== Protein abundance in kidney of sham-operated male mice on a control diet (rows 1–521 of 5741) ==

Whole kidneys were taken from male mice that underwent sham surgery, which exposes the kidneys without clamping their blood supply, while eating a standard diet. These animals serve as the uninjured baseline for a study of renal ischemia-reperfusion injury and dietary methionine deprivation.

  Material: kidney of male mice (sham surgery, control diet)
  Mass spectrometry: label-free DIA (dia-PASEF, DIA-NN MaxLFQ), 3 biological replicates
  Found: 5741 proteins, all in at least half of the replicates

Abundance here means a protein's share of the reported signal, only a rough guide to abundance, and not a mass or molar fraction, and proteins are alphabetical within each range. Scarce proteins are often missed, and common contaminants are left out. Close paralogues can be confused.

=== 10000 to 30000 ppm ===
  Atp5f1b [P56480]
  Hba [P01942]
  Prdx5 [P99029]

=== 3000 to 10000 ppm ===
  Acadl [P51174]
  Acadm [P45952]
  Acsm2 [Q8K0L3]
  Actb/Actg1 [P60710]
  Acy3 [Q91XE4]
  Akr1a1 [Q9JII6]
  Alb [P07724]
  Aldh6a1 [Q9EQ20]
  Aldob [Q91Y97]
  Ass1 [P16460]
  Atp1a1 [Q8VDN2]
  Atp1b1 [P14094]
  Atp5f1a [Q03265]
  Atp5f1c [Q91VR2]
  Cat [P24270]
  Cycs [P62897]
  Decr1 [Q9CQ62]
  Etfb [Q9DCW4]
  Gapdh [P16858]
  H2az1/H2az2 [P0C0S6]
  H2bc7/H2bc9/H2bc4/… [P10853]
  H4c1 [P62806]
  Hbb-b1 [P02088]
  Hsp90ab1 [P11499]
  Hspa8 [P63017]
  Idh2 [P54071]
  Ldhb [P16125]
  Ldhd [Q7TNG8]
  Mdh2 [P08249]
  Mif [P34884]
  Pc [Q05920]
  Pdha1 [P35486]
  Rps27a [P62983]
  Slc27a2 [O35488]
  Tpi1 [P17751]

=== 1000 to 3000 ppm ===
  Abhd14b [Q8VCR7]
  Acads [Q07417]
  Acat1 [Q8QZT1]
  Aco2 [Q99KI0]
  Acot1 [O55137]
  Acox1 [Q9R0H0]
  Adh1 [P00329]
  Afg2a [Q3UMC0]
  Ahcy [P50247]
  Akr1c21 [Q91WR5]
  Aldh1l1 [Q8R0Y6]
  Aldh2 [P47738]
  Aldh9a1 [Q9JLJ2]
  Amacr [O09174]
  Anxa5 [P48036]
  Apoa1 [Q00623]
  Atp5me [Q06185]
  Atp5pb [Q9CQQ7]
  Atp5pd [Q9DCX2]
  Atp6v1a [P50516]
  Atp6v1b2 [P62814]
  Bdh1 [Q80XN0]
  Bsg [P18572]
  Calr [P14211]
  Cdh16 [O88338]
  Ces2c [Q91WG0]
  Cisd1 [Q91WS0]
  Cltc [Q68FD5]
  Cox4i1 [P19783]
  Cox5b [P19536]
  Cox7a2 [P48771]
  Crot [Q9DC50]
  Cryl1 [Q99KP3]
  Cryz [P47199]
  Cryzl2 [Q3UNZ8]
  Cs [Q9CZU6]
  Csad [Q9DBE0]
  Cyb5a [P56395]
  Cyp4b1 [Q64462]
  Dbt [P53395]
  Ddt [O35215]
  Dhrs4 [Q99LB2]
  Dld [O08749]
  Dlst [Q9D2G2]
  Eef1a1 [P10126]
  Ehhadh [Q9DBM2]
  Eno1 [P17182]
  Ephx2 [P34914]
  Esd [Q9R0P3]
  Ester [Q91V76]
  Etfa [Q99LC5]
  Ethe1 [Q9DCM0]
  Ezr [P26040]
  Fah [P35505]
  Fbp1 [Q9QXD6]
  Fxyd2 [Q04646]
  Gatm [Q9D964]
  Ggt1 [Q60928]
  Gk [Q64516]
  Glud1 [P26443]
  Glyat [Q91XE0]
  Got2 [P05202]
  Gpx1 [P11352]
  Gpx3 [P46412]
  Gstm1 [P10649]
  H1-2 [P15864]
  H1-4 [P43274]
  H3-5/H3c1/H3c2/… [P02301]
  Hadh [Q61425]
  Hibadh [Q99L13]
  Hmgcl [P38060]
  Hnrnpa2b1 [O88569]
  Hnrnph1 [O35737]
  Hnrnpu [Q8VEK3]
  Hspa9 [P38647]
  Hspd1 [P63038]
  Hspe1 [Q64433]
  Hykk [Q5U5V2]
  Idh1 [O88844]
  Idh3a [Q9D6R2]
  Ivd [Q9JHI5]
  Khk [P97328]
  Lactb2 [Q99KR3]
  Ldha [P06151]
  Lrp2 [A2ARV4]
  Lypla1 [P97823]
  Me1 [P06801]
  Mettl26 [Q9DCS2]
  Mtco2 [P00405]
  Ndufa13 [Q9ERS2]
  Ndufa8 [Q9DCJ5]
  Ndufc2 [Q9CQ54]
  Ndufs1 [Q91VD9]
  Ndufs3 [Q9DCT2]
  Ndufs8 [Q8K3J1]
  Nherf1 [P70441]
  Nme2 [Q01768]
  Ogdh [Q60597]
  Pcbp1 [P60335]
  Pcca [Q91ZA3]
  Pck1 [Q9Z2V4]
  Pdia3 [P27773]
  Pdzk1 [Q9JIL4]
  Pecr [Q99MZ7]
  Pgk1 [P09411]
  Phb1 [P67778]
  Phb2 [O35129]
  Pipox [Q9D826]
  Pkm [P52480]
  Ppia [P17742]
  Prdx1 [P35700]
  Prdx4 [O08807]
  Pter [Q60866]
  Rab1b [Q9D1G1]
  Rab5c [P35278]
  Rida [P52760]
  Rps12 [P63323]
  Rps20 [P60867]
  Sardh [Q99LB7]
  Sdha [Q8K2B3]
  Selenbp1 [P17563]
  Serpina1a/Serpina1c [P07758]
  Shmt2 [Q9CZN7]
  Sod1 [P08228]
  Sod2 [P09671]
  Sord [Q64442]
  Sucla2 [Q9Z2I9]
  Suclg1 [Q9WUM5]
  Tpm3 [P21107]
  Tubb4b [P68372]
  Tufm [Q8BFR5]
  Txn [P10639]
  Ugt1a7 [Q6ZQM8]
  Uqcrc1 [Q9CZ13]
  Uqcrc2 [Q9DB77]
  Uqcrfs1 [Q9CR68]
  Vdac1 [Q60932]
  Vdac2 [Q60930]
  Vil1 [Q62468]
  Vps13a [Q5H8C4]

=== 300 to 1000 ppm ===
  Aacs [Q9D2R0]
  Aass [Q99K67]
  Abat [P61922]
  Abcd3 [P55096]
  Abcg2 [Q7TMS5]
  Acaa2 [Q8BWT1]
  Acad10 [Q8K370]
  Acad11 [Q80XL6]
  Acad8 [Q9D7B6]
  Acad9 [Q8JZN5]
  Acadvl [P50544]
  Acat2 [Q8CAY6]
  Ace [P09470]
  Aco1 [P28271]
  Acot13 [Q9CQR4]
  Acot2 [Q9QYR9]
  Acox2 [Q9QXD1]
  Acox3 [Q9EPL9]
  Acsl1 [P41216]
  Acsm1 [Q91VA0]
  Acsm3 [Q3UNX5]
  Actn4 [P57780]
  Actr3 [Q99JY9]
  Acy1 [Q99JW2]
  Adh5 [P28474]
  Agxt2 [Q3UEG6]
  Ahcyl1 [Q80SW1]
  Aifm1 [Q9Z0X1]
  Ak1 [Q9R0Y5]
  Ak3 [Q9WTP7]
  Ak4 [Q9WUR9]
  Akr1b1 [P45376]
  Akr7a2 [Q8CG76]
  Aldh3a2 [P47740]
  Aldh4a1 [Q8CHT0]
  Aldh5a1 [Q8BWF0]
  Aldh8a1 [Q8BH00]
  Aldoa [P05064]
  Anp32a [O35381]
  Anpep [P97449]
  Anxa11 [P97384]
  Anxa2 [P07356]
  Anxa6 [P14824]
  Ap2s1 [P62743]
  Apoo [Q9DCZ4]
  Arf3/Arf1/Arf2 [P61205]
  Arf4 [P61750]
  Arf5 [P84084]
  Arhgdia [Q99PT1]
  Arpc2 [Q9CVB6]
  Asl [Q91YI0]
  Aspdh [Q9DCQ2]
  Atp5f1d [Q9D3D9]
  Atp5mg [Q9CPQ8]
  Atp5mk [Q78IK2]
  Atp5po [Q9DB20]
  Atp6v0d1 [P51863]
  Atp6v1e1 [P50518]
  Atp6v1g1 [Q9CR51]
  Atp6v1h [Q8BVE3]
  Auh [Q9JLZ3]
  Bckdha [P50136]
  Bdh2 [Q8JZV9]
  Bphl [Q8R164]
  Bpnt1 [Q9Z0S1]
  Ca2 [P00920]
  Calb1 [P12658]
  Canx [P35564]
  Capzb [P47757]
  Cct3 [P80318]
  Cct8 [P42932]
  Cdc42 [P60766]
  Ces1d [Q8VCT4]
  Ces1f [Q91WU0]
  Cfl1 [P18760]
  Chdh [Q8BJ64]
  Chpt1 [Q8C025]
  Clic1 [Q9Z1Q5]
  Cndp2 [Q9D1A2]
  Coasy [Q9DBL7]
  Coq9 [Q8K1Z0]
  Cox6b1 [P56391]
  Cox7b [P56393]
  Cpt1a [P97742]
  Cpt2 [P52825]
  Crat [P47934]
  Crocc [Q8CJ40]
  Cth [Q8VCN5]
  Ctsa [P16675]
  Ctsb [P10605]
  Cubn [Q9JLB4]
  Cyb5b [Q9CQX2]
  Cyc1 [Q9D0M3]
  Dab2 [P98078]
  Dao [P18894]
  Dars1 [Q922B2]
  Dcxr [Q91X52]
  Ddx17 [Q501J6]
  Dglucy [Q8BH86]
  Dhx9 [O70133]
  Dnaja3 [Q99M87]
  Dpep1 [P31428]
  Dpp4 [P28843]
  Dstn [Q9R0P5]
  Dync1h1 [Q9JHU4]
  Echdc2 [Q3TLP5]
  Eci1 [P42125]
  Eci2 [Q9WUR2]
  Eef2 [P58252]
  Ehd4 [Q9EQP2]
  Enpep [P16406]
  Entpd5 [Q9WUZ9]
  Erlin2 [Q8BFZ9]
  Etfdh [Q921G7]
  Fahd2a [Q3TC72]
  Fh [P97807]
  Flna [Q8BTM8]
  Flnb [Q80X90]
  Fmo1 [P50285]
  Galm [Q8K157]
  Ganab [Q8BHN3]
  Gas2 [P11862]
  Gatd3 [Q9D172]
  Gcdh [Q60759]
  Gclc [P97494]
  Gdi2 [Q61598]
  Glo1 [Q9CPU0]
  Glul [P15105]
  Gm2a [Q60648]
  Gmpr [Q9DCZ1]
  Gnai2 [P08752]
  Gnb2 [P62880]
  Gpd1 [P13707]
  Gpi [P06745]
  Gpx4 [O70325]
  Grhpr [Q91Z53]
  Gsn [P13020]
  Gss [P51855]
  Gsta2 [P10648]
  Gsta3 [P30115]
  Gstk1 [Q9DCM2]
  Gstt1 [Q64471]
  Gstz1 [Q9WVL0]
  Haao [Q78JT3]
  Hadha [Q8BMS1]
  Hadhb [Q99JY0]
  Hgd [O09173]
  Hk1 [P17710]
  Hmgb1 [P63158]
  Hnrnpa3 [Q8BG05]
  Hnrnpab [Q99020]
  Hnrnpd [Q60668]
  Hnrnpk [P61979]
  Hnrnpl [Q8R081]
  Hoga1 [Q9DCU9]
  Hpx [Q91X72]
  Hsd11b2 [P51661]
  Hsd17b10 [O08756]
  Hsd17b11 [Q9EQ06]
  Hsd17b4 [P51660]
  Hsd17b8 [P50171]
  Hsp90aa1 [P07901]
  Hsp90b1 [P08113]
  Hspa5 [P20029]
  Hspg2 [Q05793]
  Iah1 [Q9DB29]
  Immt [Q8CAQ8]
  Inmt [P40936]
  Isoc2a [P85094]
  Keg1 [Q9DCY0]
  Kyat3 [Q71RI9]
  Lap3 [Q9CPY7]
  Lasp1 [Q61792]
  Lmna [P48678]
  Lonp1 [Q8CGK3]
  Lrpap1 [P55302]
  Macroh2a1 [Q9QZQ8]
  Mccc1 [Q99MR8]
  Mdh1 [P14152]
  Mep1a [P28825]
  Mep1b [Q61847]
  Mpc2 [Q9D023]
  Msn [P26041]
  Msra [Q9D6Y7]
  Mtarc2 [Q922Q1]
  Mtch2 [Q791V5]
  Mtco1 [P00397]
  Mthfd1 [Q922D8]
  Mug1 [P28665]
  Myh10 [Q61879]
  Myh9 [Q8VDD5]
  Myl12b [Q3THE2]
  Myl6 [Q60605]
  Myo1c [Q9WTI7]
  Myo6 [Q64331]
  Nat8f1 [Q9JIZ0]
  Nat8f7/Nat8f3 [E0CYR6]
  Naxd [Q9CZ42]
  Naxe [Q8K4Z3]
  Nccrp1 [G3X9C2]
  Ndrg1 [Q62433]
  Ndufa10 [Q99LC3]
  Ndufa12 [Q7TMF3]
  Ndufa2 [Q9CQ75]
  Ndufa4 [Q62425]
  Ndufa6 [Q9CQZ5]
  Ndufa7 [Q9Z1P6]
  Ndufa9 [Q9DC69]
  Ndufab1 [Q9CR21]
  Ndufb10 [Q9DCS9]
  Ndufb4 [Q9CQC7]
  Ndufb5 [Q9CQH3]
  Ndufb8 [Q9D6J5]
  Ndufs2 [Q91WD5]
  Ndufs4 [Q9CXZ1]
  Ndufs5 [Q99LY9]
  Ndufs7 [Q9DC70]
  Ndufv2 [Q9D6J6]
  Nipsnap1 [O55125]
  Nipsnap2 [O55126]
  Nit1 [Q8VDK1]
  Nit2 [Q9JHW2]
  Nme1 [P15532]
  Nudt19 [P11930]
  Oxct1 [Q9D0K2]
  P4hb [P09103]
  Pah [P16331]
  Pbld1 [Q9DCG6]
  Pcbd1 [P61458]
  Pcbp2 [Q61990]
  Pccb [Q99MN9]
  Pdhb [Q9D051]
  Pdia6 [Q922R8]
  Pebp1 [P70296]
  Pfn1 [P62962]
  Pgam2 [O70250]
  Pitrm1 [Q8K411]
  Por [P37040]
  Ppa2 [Q91VM9]
  Ppib [P24369]
  Ppif [Q99KR7]
  Prdx2 [Q61171]
  Prdx3 [P20108]
  Prdx6 [O08709]
  Psip1 [Q99JF8]
  Psmb6 [Q60692]
  Psmd6 [Q99JI4]
  Ptbp1 [P17225]
  Pzp [Q61838]
  Qdpr [Q8BVI4]
  Rab18 [P35293]
  Rab7a [P51150]
  Rac1 [P63001]
  Rack1 [P68040]
  Rdx [P26043]
  Rpl10 [Q6ZWV3]
  Rpl10a [P53026]
  Rpl11 [Q9CXW4]
  Rpl12 [P35979]
  Rpl23a [P62751]
  Rpl27 [P61358]
  Rpl31 [P62900]
  Rpl4 [Q9D8E6]
  Rplp2 [P99027]
  Rpn1 [Q91YQ5]
  Rps14 [P62264]
  Rps15 [P62843]
  Rps15a [P62245]
  Rps16 [P14131]
  Rps17 [P63276]
  Rps3 [P62908]
  Rps3a [P97351]
  Rps5 [P97461]
  Rps6 [P62754]
  Rps9 [Q6ZWN5]
  Rtn3 [Q9ES97]
  Samm50 [Q8BGH2]
  Scp2 [P32020]
  Scrn2 [Q8VCA8]
  Sdhb [Q9CQA3]
  Sdhc [Q9CZB0]
  Serpina1d [Q00897]
  Serpina1e [Q00898]
  Serpina3k [P07759]
  Serpina3m [Q03734]
  Shmt1 [P50431]
  Slc12a1 [P55014]
  Slc22a1 [O08966]
  Slc22a19 [Q8VCA0]
  Slc25a1 [Q8JZU2]
  Slc25a10 [Q9QZD8]
  Slc25a11 [Q9CR62]
  Slc25a12 [Q8BH59]
  Slc25a13 [Q9QXX4]
  Slc25a3 [Q8VEM8]
  Slc25a4 [P48962]
  Slc25a5 [P51881]
  Slc3a1 [Q91WV7]
  Slc43a2 [Q8CGA3]
  Slc4a4 [O88343]
  Slc5a2 [Q923I7]
  Slc6a19 [Q9D687]
  Snx6 [Q6P8X1]
  Spr [Q64105]
  Sptan1 [P16546]
  Sptbn1 [Q62261]
  Srsf3 [P84104]
  Srsf7 [Q8BL97]
  Stip1 [Q60864]
  Suclg2 [Q9Z2I8]
  Suox [Q8R086]
  Tagln2 [Q9WVA4]
  Taldo1 [Q93092]
  Tecr [Q9CY27]
  Tf [Q921I1]
  Tgm2 [P21981]
  Thnsl2 [Q80W22]
  Timm10 [P62073]
  Tkfc [Q8VC30]
  Tkt [P40142]
  Tln1 [P26039]
  Tomm20 [Q9DCC8]
  Tpm1 [P58771]
  Tpm4 [Q6IRU2]
  Tpt1 [P63028]
  Trap1 [Q9CQN1]
  Tst [P52196]
  Tuba4a [P68368]
  Ugt3a2 [Q8JZZ0]
  Umod [Q91X17]
  Uqcrb [Q9D855]
  Usp5 [P56399]
  Vapa [Q9WV55]
  Vat1 [Q62465]
  Vcl [Q64727]
  Vcp [Q01853]
  Vps35 [Q9EQH3]
  Vwa8 [Q8CC88]
  Wdr1 [O88342]
  Ywhab [Q9CQV8]
  Ywhag [P61982]
  Ywhaq [P68254]
  Ywhaz [P63101]

Energy metabolism and proximal tubule functions dominate: ATP synthase subunits, the Na+/K+-ATPase, the urea-cycle enzyme argininosuccinate synthase, and gluconeogenic enzymes such as fructose-bisphosphate aldolase B, pyruvate carboxylase and fructose-1,6-bisphosphatase. Hemoglobin chains and albumin rank high because the kidney is heavily perfused and holds residual blood.